## TM4SF Tetraspanin in Drosophila melanogaster

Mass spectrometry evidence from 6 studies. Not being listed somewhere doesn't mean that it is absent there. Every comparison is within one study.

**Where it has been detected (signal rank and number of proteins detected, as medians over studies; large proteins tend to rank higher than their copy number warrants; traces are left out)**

  head — #450 of 5300 (3 studies, 170 to 720)

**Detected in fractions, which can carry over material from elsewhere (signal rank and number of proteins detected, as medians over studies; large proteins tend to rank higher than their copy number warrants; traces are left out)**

  brain, mitochondria — #210 of 2000 (1 study)

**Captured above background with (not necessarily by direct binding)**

  anti-BRP immunoprecipitation vs IgG control, in immunoprecipitates from synaptosome preparations of adult Drosophila melanogaster heads: 25× (n=4)
  active TurboID-Rab2 Q65L vs inactive TurboID-Rab2 S20N, in streptavidin pull-downs of biotinylated proteins from flies with pan-neuronal expression of TurboID-Rab2: 3.4× (n=4)